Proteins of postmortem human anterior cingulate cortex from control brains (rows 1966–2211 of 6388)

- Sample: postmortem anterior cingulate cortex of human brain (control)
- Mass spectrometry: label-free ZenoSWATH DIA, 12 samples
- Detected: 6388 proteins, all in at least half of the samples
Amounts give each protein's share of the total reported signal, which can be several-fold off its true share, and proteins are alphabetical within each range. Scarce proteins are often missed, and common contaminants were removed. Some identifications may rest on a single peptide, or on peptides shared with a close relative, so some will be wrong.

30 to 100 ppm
symbol	accession
ABCC5	O15440
ABCE1	P61221
ACADS	P16219
ACTG2	P63267
ACTR1B	P42025
ACY1	Q03154
ACYP1	P07311
ADAM10	O14672
ADAM11	O75078
ADH1B	P00325
ADIRF	Q15847
ADPRS	Q9NX46
AGFG1	P52594
AIMP1	Q12904
AIMP2	Q13155
AIP	O00170
ALDH1L2	Q3SY69
ANKFY1	Q9P2R3
ANXA3	P12429
AP1S1	P61966
APOOL	Q6UXV4
ARF6	P62330
ARMC1	Q9NVT9
ARR3	P36575
ASAP1	Q9ULH1
ASPA	P45381
ATG3	Q9NT62
ATL3	Q6DD88
BCAM	P50895
BMERB1	Q96MC5
BRAT1	Q6PJG6
BSCL2	Q96G97
C1QL3	Q5VWW1
CACNG3	O60359
CAV1	Q03135
CAVIN1	Q6NZI2
CBR3	O75828
CCS	O14618
CD82	P27701
CHMP3	Q9Y3E7
CIAPIN1	Q6FI81
CISD2	Q8N5K1
CIT	O14578
CLCN6	P51797
CMTM4	Q8IZR5
CMTM5	Q96DZ9
COL4A3	Q01955
COMT	P21964
CPNE1	Q99829
CPNE2	Q96FN4
CPNE4	Q96A23
CPPED1	Q9BRF8
CPT1A	P50416
CRELD1	Q96HD1
CRTAC1	Q9NQ79
CSNK2A2	P19784
CSPG5	O95196
CYBRD1	Q53TN4
CYFIP1	Q7L576
DAG1	Q14118
DBNL	Q9UJU6
DCUN1D1	Q96GG9
DDX5	P17844
DEGS1	O15121
DES	P17661
DIP2B	Q9P265
DMWD	Q09019
DNAJC19	Q96DA6
DPM1	O60762
DPP3	Q9NY33
DYNLT3	P51808
ECI1	P42126
EEA1	Q15075
EEF1B2	P24534
EEF1E1	O43324
EFR3B	Q9Y2G0
EHD2	Q9NZN4
EIF2AK2	P19525
EIF2B3	Q9NR50
EIF3A	Q14152
EIF3I	Q13347
EIF3K	Q9UBQ5
EIF4A3	P38919
ELMO2	Q96JJ3
EMC1	Q8N766
ETF1	P62495
EVL	Q9UI08
EXOC8	Q8IYI6
FAH	P16930
FAM114A2	Q9NRY5
FAM120A	Q9NZB2
FAM185A	Q8N0U4
FCGBP	Q9Y6R7
FGF1	P05230
FKBP8	Q14318
FLNC	Q14315
FUBP1	Q96AE4
GART	P22102
GBE1	Q04446
GCSH	P23434
GDPD1	Q8N9F7
GFPT1	Q06210
GK	P32189
GPC1	P35052
GPR37	O15354
GRIA1	P42261
GRIPAP1	Q4V328
GSTZ1	O43708
GUCY1A2	P33402
HBG1	P69891
HCFC1	P51610
HNRNPA0	Q13151
IGBP1	P78318
IGHG4	P01861
IGHV4-34	P06331
ILVBL	A1L0T0
INPP1	P49441
ISYNA1	Q9NPH2
ITPA	Q9BY32
ITPK1	Q13572
KALRN	O60229
KATNAL1	Q9BW62
KCNA3	P22001
KHDRBS3	O75525
KHSRP	Q92945
KPNA4	O00629
LAMA2	P24043
LCP1	P13796
LDHAL6B	Q9BYZ2
LMAN1	P49257
LPCAT4	Q643R3
LRRC40	Q9H9A6
MARK1	Q9P0L2
MARK4	Q96L34
MBNL2/MBNL1	Q5VZF2
MFF	Q9GZY8
MFSD6	Q6ZSS7
MRPS27	Q92552
MT-ND4	P03905
MT3	P25713
MTDH	Q86UE4
MTUS2	Q5JR59
MTX1	Q13505
MVD	P53602
NDUFA3	O95167
NDUFAF4	Q9P032
NIPSNAP3B	Q9BS92
NOMO1	Q15155
NUDT16	Q96DE0
NUDT2	P50583
OCRL	Q01968
OSBP	P22059
OSBPL1A	Q9BXW6
OSCP1	Q8WVF1
OSTF1	Q92882
PAIP1	Q9H074
PIR	O00625
PITPNB	P48739
PMPCA	Q10713
POSTN	Q15063
PPFIA2	O75334
PPID	Q08752
PPIL3	Q9H2H8
PPM1F	P49593
PPP1R9A	Q9ULJ8
PRDX4	Q13162
PRKAA1	Q13131
PRKAR1B	P31321
PRODH	O43272
PSME2	Q9UL46
PTBP2	Q9UKA9
PTRHD1	Q6GMV3
PURB	Q96QR8
RAB24	Q969Q5
RAB2B	Q8WUD1
RAB33A	Q14088
RAB33B	Q9H082
RAB8B	Q92930
RABGAP1	Q9Y3P9
RANGAP1	P46060
RAP1B	P61224
RAPGEF4	Q8WZA2
RASGRF2	O14827
RBBP4	Q09028
RIMBP2	O15034
RNPEP	Q9H4A4
RPL27	P61353
RPN2	P04844
RPS11	P62280
RPS17	P08708
RPS6KA2	Q15349
RRAGA	Q7L523
RRAGC	Q9HB90
RSU1	Q15404
RTN4RL2	Q86UN3
SAFB	Q15424
SAR1B	Q9Y6B6
SCP2	P22307
SEC13	P55735
SEC23B	Q15437
SEC62	Q99442
SEMA4D	Q92854
SERINC1	Q9NRX5
SIPA1	Q96FS4
SLC16A1	P53985
SLC25A23	Q9BV35
SLC25A46	Q96AG3
SLC30A9	Q6PML9
SMAP2	Q8WU79
SNRNP40	Q96DI7
SNRPB	P14678
SNX12	Q9UMY4
SNX30	Q5VWJ9
SNX4	O95219
SNX5	Q9Y5X3
SPR	P35270
SPRYD4	Q8WW59
SRR	Q9GZT4
SRRT	Q9BXP5
STUB1	Q9UNE7
STX4	Q12846
STXBP5L	Q9Y2K9
SUB1	P53999
SYNE1	Q8NF91
TANC2	Q9HCD6
TARDBP	Q13148
TBC1D17	Q9HA65
TCERG1	O14776
TIAL1	Q01085
TM9SF2	Q99805
TMEM205	Q6UW68
TNS1	Q9HBL0
TPP2	P29144
TRIM36	Q9NQ86
TSC22D1	Q15714
UBQLN1	Q9UMX0
UCHL5	Q9Y5K5
UFD1	Q92890
UNC13A	Q9UPW8
VCPIP1	Q96JH7
VMA21	Q3ZAQ7
VPS13C	Q709C8
VPS33B	Q9H267
VPS45	Q9NRW7
WDFY1	Q8IWB7
WDR44	Q5JSH3